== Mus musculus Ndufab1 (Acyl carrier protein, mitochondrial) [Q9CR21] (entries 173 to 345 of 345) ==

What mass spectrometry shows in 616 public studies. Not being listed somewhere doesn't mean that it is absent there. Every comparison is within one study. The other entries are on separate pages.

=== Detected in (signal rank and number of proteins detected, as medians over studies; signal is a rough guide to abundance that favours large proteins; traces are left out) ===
- mixed forebrain culture; #1700 of 3300 (1 study)
- LM3 cells; #2300 of 5800 (1 study)
- preCFU-E bone marrow progenitors; #2000 of 4400 (1 study)
- Pfa1 cells; #1900 of 4100 (1 study)
- γδT17 cells; #2300 of 6100 (1 study)
- CGR8 cells; #2400 of 6000 (1 study)
- head; #2300 of 5800 (1 study)
- bone marrow-derived macrophages; #2500 of 6100 (5 studies, 1200 to 4100)
- bEnd.3 cells; #2300 of 5300 (2 studies, 1200 to 3400)
- osteoclasts; #1900 of 3400 (1 study)
- pancreas; #2800 of 7400 (2 studies, 2400 to 3300)
- peritoneal exudate cells; #2300 of 4700 (1 study)
- preMegE bone marrow progenitors; #2200 of 4200 (1 study)
- fetal liver HSPCs; #1900 of 3300 (1 study)
- gastric epithelial cells; #2200 of 4400 (1 study)
- Hoxb8-derived neutrophils; #2100 of 3900 (1 study)
- Th17 cells; #2700 of 6000 (1 study)
- blood basophils; #2100 of 3700 (1 study)
- MEF cells; #2500 of 5100 (1 study)
- thymus; #3100 of 7800 (3 studies, 630 to 4500)
- KP-1 cells; #2100 of 3600 (1 study)
- peritoneal mast cells; #2500 of 4700 (1 study)
- NIH-3T3 cells; #2500 of 4900 (5 studies, 480 to 4300)
- IMG microglial cells; #3200 of 7700 (2 studies, 1600 to 4900)
- pre-B cells; #2000 of 3000 (2 studies, 2000 to 2100)
- CD4+ T cells; #3100 of 7100 (7 studies, 940 to 4600)
- retinal progenitor cells; #2600 of 4700 (1 study)
- KPK cells; #2200 of 3700 (1 study)
- glomeruli; #3800 of 9700 (1 study)
- forepaw; #2300 of 3500 (1 study)
- hematopoietic stem cells; #2800 of 5100 (2 studies, 820 to 4800)
- neuroblastoma tumor; #3600 of 8200 (2 studies, 950 to 6300)
- cytotoxic T cells; #3100 of 6000 (3 studies, 2600 to 3200)
- cancer-associated fibroblasts; #3000 of 5500 (1 study)
- Paneth cells; #2800 of 4600 (1 study)
- CLU177 cells; #2600 of 4100 (1 study)
- forebrain; #3600 of 7600 (1 study)
- glomerular endothelial cells; #2800 of 4000 (1 study)
- spinal cord neural stem cells; #3300 of 5400 (1 study)
- cardiac outflow tract; #3500 of 6200 (1 study)
- embryo head; #3900 of 7400 (1 study)
- BMA3.1A7 cells; #3500 of 5500 (1 study)
- podocytes; #4900 of 7400 (1 study)
- B16-F10 cells; #5000 of 7400 (1 study)
- subcutaneous adipose tissue; #5400 of 8700 (1 study)
- visceral adipose tissue; #5500 of 8700 (1 study)
- Th2 cells; #5100 of 7200 (1 study)

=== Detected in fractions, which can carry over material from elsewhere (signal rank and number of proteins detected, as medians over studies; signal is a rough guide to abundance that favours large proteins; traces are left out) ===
- kidney, nuclear extract; #140 of 7200 (1 study)
- brain, peptide fraction (molecular weight cut-off filtrate); #49 of 630 (1 study)
- gonadal white adipocytes, culture medium; #270 of 6900 (1 study)
- heart, membranes; #240 of 3800 (2 studies, 67 to 410)
- kidney, mitochondria; #160 of 1600 (1 study)
- liver, nuclear extract; #360 of 6500 (1 study)
- striatum, synaptosomes; #430 of 7800 (1 study)
- skeletal muscle, mitochondria; #140 of 800 (2 studies, 100 to 170)
- brain, mitochondria; #240 of 2400 (3 studies, 180 to 360)
- inferior colliculus, synaptosome-enriched P2 fraction; #370 of 4700 (1 study)
- brown adipose tissue, mitochondria; #180 of 1100 (7 studies, 86 to 1000)
- heart, mitochondria; #160 of 890 (13 studies, middle half 140 to 190)
- cortical neuron soma, soma; #430 of 5800 (1 study)
- neocortex, polysomes; #280 of 2000 (1 study)
- kidney tubular epithelial cells, mitochondria; #240 of 1400 (1 study)
- prostate dorsolateral lobe, extracellular matrix; #220 of 1200 (1 study)
- primary hepatocytes, culture medium; #360 of 2900 (1 study)
- liver, mitochondria; #310 of 1900 (4 studies, 280 to 520)
- liver, membranes; #290 of 1600 (1 study)
- GT1-7 cells, light organelle pellet; #470 of 3500 (1 study)
- striatum, synaptic mitochondria; #260 of 1000 (1 study)
- lung, nuclear extract; #720 of 7400 (1 study)
- brain and spinal cord, myelin; #560 of 4400 (1 study)
- cortical neuron neurites, neurites; #580 of 4500 (1 study)
- brain, synaptosomes; #370 of 1800 (1 study)
- hippocampus, synaptosomes; #510 of 3100 (4 studies, 420 to 1200)
- striatum, synaptic membranes; #490 of 2700 (2 studies, 140 to 840)
- brain, myelin; #380 of 1600 (1 study)
- brown adipocytes, mitochondria; #590 of 3200 (1 study)
- GT1-7 cells, mitochondria; #610 of 3400 (1 study)
- cerebral cortex, synaptoneurosomes; #970 of 8600 (1 study)
- synaptosomes; #600 of 3000 (1 study)
- brain, synaptoneurosomes; #720 of 4300 (1 study)
- brain, pericentric heterochromatin; #630 of 2800 (1 study)
- cerebellum, synaptic membranes; #740 of 3000 (1 study)
- neocortex, 80S ribosomes; #660 of 2200 (1 study)
- prefrontal cortex, synaptic membranes; #790 of 3100 (1 study)
- brain, nucleus; #810 of 3100 (1 study)
- small intestinal epithelial cells, membranes; #1200 of 6400 (1 study)
- spinal cord, insoluble fraction; #1000 of 3800 (1 study)
- embryonic stem cells, nucleus; #1500 of 6700 (1 study)
- liver, cytoplasm; #1800 of 6600 (1 study)
- cerebral cortex, synaptosomes; #2000 of 8100 (1 study)

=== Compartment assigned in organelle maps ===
- mitochondrion; cortical neurons, E14TG2a cells

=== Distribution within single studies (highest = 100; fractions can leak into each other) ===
- heart mitochondria 100, brown adipose tissue mitochondria 64, kidney mitochondria 43, liver mitochondria 29
- right ventricle 100, left ventricle 62, right atrium 23, left atrium 19
- kidney 100, lung 52, thymus 15, spleen 14
- skeletal muscle 100, muscle-tendon junction 93, tendon 45
- kidney 100, brain 58, liver 57
- heart 100, skeletal muscle 31, kidney 22, brain 16, down to spleen 1
- dorsal root ganglion 100, dorsal spinal cord 91, paw skin 32, sciatic nerve 31
- fractions of neural stem cells: whole 100, nucleus 87, cytosol 45
- fractions of 4T1 cells: motile vesicles 100, blebbisomes 31, 2800 g pellet 19, large extracellular vesicles 4

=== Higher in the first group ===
- secreted proteins in concentrated culture supernatant of mouse 9091 pancreatic cancer cells; trametinib plus nintedanib (7 days) vs untreated: 1.6-fold (n=3)
- primary B cells from mouse lymph nodes; activated vs naive: quantified only in Activated control (n=3)
- primary CD4+ T cells from mice transduced with an empty vector; CD3/CD28 activation for 24 h vs non-stimulated, empty vector: 1.8-fold (n=4)
- primary CD4+ T cells from mice transduced with an empty vector; CD3/CD28 activation for 48 h vs non-stimulated, empty vector: 2.1-fold (n=4)
- mouse embryonic fibroblasts and early iPSC colonies during reprogramming with Yamanaka factors; CYLD-deficient vs wild-type, day 3 of reprogramming: 2.6-fold (n=3)
- mouse embryonic fibroblasts and early iPSC colonies during reprogramming with Yamanaka factors; CYLD-deficient vs wild-type, day 4 of reprogramming: 1.7-fold (n=3)
- immortalized mouse macrophages (wild type); LPS (6 h) vs untreated: 2.3-fold (n=3)
- immortalized mouse macrophages (wild type); LPS (24 h) vs untreated: 2-fold (n=3)
- immortalized mouse macrophages with CRISPR MARCKS knockout; LPS (6 h) vs untreated, in MARCKS knockout cells: 3-fold (n=3)
- kidney of adult male C57Bl6 mice; 30% caloric restriction vs ad libitum feeding, both with vehicle: 1.7-fold (n=5)
- kidney of C57BL/6J mice; 4 weeks vs 1 week of age: 2.8-fold (n=10)
- distant normal liver tissue of mice with hepatocellular carcinoma; HCC recurrence vs no recurrence: 1.6-fold (n=7)
- lung tissue of mice; bleomycin vs saline, in Vcan heterozygous mice: 2.3-fold (n=3)
- cultured primary mouse mast cells; IL-4 vs untreated: 1.9-fold (n=4)
- cultured primary mouse mast cells; IgE and IL-4 vs untreated: 2.2-fold (n=4)
- cultured primary mouse mast cells; IL-4 and IL-33 vs untreated: 1.6-fold (n=4)
- allograft tumors of mouse melanoma cells grown in C57BL/6 mice; Ndufs4 knockout vs non-targeting control: 2.2-fold (n=4)
- conditioned medium from ex vivo cultured perigonadal adipose tissue of adult male C57BL/6J mice; overfeeding-induced obesity vs ad libitum obesity: 1.8-fold (n=5)
- subcutaneous white adipose tissue of male C57BL/6J mice; cold (5 °C) vs thermoneutral (30 °C), 3 weeks: 4.9-fold (n=5)
- superior mesenteric artery of 14-week-old mice; smooth muscle-specific LRP1 knockout vs wild type: quantified only in LRP1 knockout (n=4)
- white adipose tissue of mice; 5% protein vs 20% protein diet, both high-carbohydrate, wild type: 2.9-fold (n=4)

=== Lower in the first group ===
- 3T3-L1 adipocytes differentiated in culture; Lactobacillus reuteri lysate vs untreated, day 8 of differentiation: 1.6-fold (n=4)
- splenic follicular B cells from mice, sorted and activated in culture with anti-IgM and IL-4 for 24 h; Myc knockout vs control: 1.5-fold (n=3)
- FACS-sorted blood progenitor cells from mice; GATA-2 -77 enhancer mutant vs wild type: 1.6-fold (n=3)
- tibial bone marrow of adult male C57BL/6JCrl mice; adenine-induced chronic kidney disease vs control diet, both vehicle-treated: 1.7-fold (n=5)
- crude mitochondrial fraction from brown adipose tissue of adult mice; cold (6 °C) for 3 days vs thermoneutrality (30 °C): 1.7-fold (n=3)
- crude mitochondrial fraction from brown adipose tissue of adult mice; cold (6 °C) for 7 days vs thermoneutrality (30 °C): 2.2-fold (n=3)
- EpCAM+ colonic epithelial cells sorted from distal colon of C57BL/6 mice; wild-type C. rodentium-attached cells (6 dpi) vs uninfected: 1.4-fold (n=3)
- forepaws of mice; RDEB vs wild type, 3-4 weeks old: 2.6-fold (n=3)
- mouse embryonic stem cell-derived gastruloids; 48 h vs 0 h: 1.8-fold (n=3)
- mouse embryonic stem cell-derived gastruloids; 96 h vs 0 h: 1.8-fold (n=3)
- medium conditioned for 24 h by gonadal white adipose tissue adipocytes from high-fat-diet-fed mice; medium from Atg7 knockout adipocytes vs medium from wild type adipocytes, both on high-fat diet: 1.7-fold (n=4)
- heart tissue of mice; heterozygous Chchd10 mutant knock-in vs wild type: 2-fold (n=4)
- Percoll-purified mitochondria from hearts of mice; Tfam knockout vs control: 1.5-fold (n=2)
- Percoll-purified mitochondria from hearts of mice; Lrpprc knockout vs control at 7 weeks of age: 1.6-fold (n=4)
- heart tissue of mice; Barth syndrome model vs wild type, both given solvent: 2.3-fold (n=3)
- hearts of mice; Rbm20-R636Q homozygous (DCM) vs wild type, both given PBS: 1.3-fold (n=4)
- hearts of adult C57BL/6J mice; Alpk3 W1538X mutant (control AAV9) vs wild type: 1.7-fold (n=5)
- left ventricular heart tissue of mice with cardiomyocyte-selective Rhot1/2 deletion or controls; cardiomyocyte Rhot1/2 knockout vs control, at 4 weeks of age: 1.5-fold (n=6)
- primary hepatocytes isolated from mouse liver, cultured; Lrrc58 siRNA B vs scramble siRNA: 1.3-fold (n=5)
- neutrophils differentiated from mouse Hoxb8 cells for 4 days vs mouse Hoxb8 cell-derived progenitors, before differentiation; day 4 neutrophils vs day 0 progenitors, control cells: 1.9-fold (n=3)
- kidney of adult mice; unilateral ureteral obstruction vs sham operation: 4.4-fold (n=5)
- whole lenses of postnatal day 30 C57BL/6J mice vs whole lenses of postnatal day 1 C57BL/6J mice; postnatal day 30 vs postnatal day 1, wild type: 2-fold (n=3)
- mitochondria isolated from liver of adult C3H/HeJ mice; DEN-induced tumor vs nontumor tissue of DEN-treated mice: 1.9-fold (n=9)
- liver of mice; liver-specific Lonp1 knockout vs wild type: 1.6-fold (n=3)
- mouse embryonic fibroblast (MEF) cells; osmotic stress (sucrose 450 mosm/L, 24 h) vs control medium, both Bpgm knockdown: 1.7-fold (n=5)
- oocytes isolated from mouse ovaries; postnatal day 5 vs day 2: 2.8-fold (n=6)
- pancreas of mice; cerulein-induced acute pancreatitis vs sham: 2-fold (n=6)
- paw skin (dermis and epidermis) of C57BL/6J mice; 14-week-old vs 4-week-old females: 2.1-fold (n=4)
- right ventricle of mice; Pkp2 conditional knockout vs control: 1.8-fold (n=5)
- sorted male germ cells from mouse testis; round spermatids vs late diplotene spermatocytes: 1.6-fold (n=3)
- sperm from the cauda epididymis of 8-week-old male mice; Tmem232 knockout vs wild type: 1.6-fold (n=3)
- synaptic membrane fraction from striatum of mice; glutamatergic neuron-specific Fbxo7 knockout vs wild type: 12-fold (n=3)

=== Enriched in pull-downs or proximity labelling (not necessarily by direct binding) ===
- APEX2 proximity-labelling streptavidin pull-downs from mouse C2C12 myoblasts; Twinkle-APEX2 vs empty vector: quantified only in Twinkle-APEX2 (n=3)
- APEX2 proximity-labelling streptavidin pull-downs from mouse C2C12 myoblasts; Twinkle-K320E-APEX2 vs empty vector: quantified only in K320E-APEX2 (n=3)

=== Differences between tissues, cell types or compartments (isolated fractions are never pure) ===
- extracellular vesicles from mouse 4T1 breast cancer cells; MoVes vs large EVs: 25-fold higher (n=3)
- Mus musculus brain; MDVs vs parental mitochondria, PINK1 wild-type: 2.2-fold higher (n=3)
- Mus musculus brain; MDVs vs parental mitochondria, PINK1 knockout: 2.8-fold higher (n=3)
- FACS-sorted cells from mouse embryonic stem cell-derived gastruloids; BFP-positive vs reporter-negative cells: 1.6-fold higher (n=3)
- FACS-sorted cells from mouse embryonic stem cell-derived gastruloids; GFP-positive vs reporter-negative cells: 1.9-fold higher (n=3)
- FACS-sorted cells from mouse embryonic stem cell-derived gastruloids; RFP-positive vs reporter-negative cells: 1.9-fold higher (n=3)
- Mus musculus; kidney vs brain: 1.7-fold higher (n=2)
- Mus musculus nuclear extract; kidney vs liver, ZT4: 2.1-fold higher (n=3)
- Mus musculus nuclear extract; kidney vs liver, ZT7: 5.5-fold higher (n=3)
- heart tissue of mice; left atrium vs left ventricle: 3.2-fold lower (n=3)
- Mus musculus; Lgr5-high cells vs Lgr5-low cells: 1.8-fold higher (n=12)
- Mus musculus mitochondria; liver vs heart: 3-fold lower (n=5)
- Mus musculus; liver vs kidney: 1.7-fold lower (n=4)
- Mus musculus; lung vs kidney: 2.1-fold lower (n=3)
- Mus musculus; outer nuclear layer vs photoreceptor segments, in control mice: 6.3-fold lower (n=6)
- heart tissue of mice; right atrium vs right ventricle: 4.1-fold lower (n=3)
- soleus muscle of mice, dissected into parts; tendon vs central muscle: 2.2-fold lower (n=4)
- soleus muscle of mice, dissected into parts; tendon vs muscle-tendon junction: 2.2-fold lower (n=4)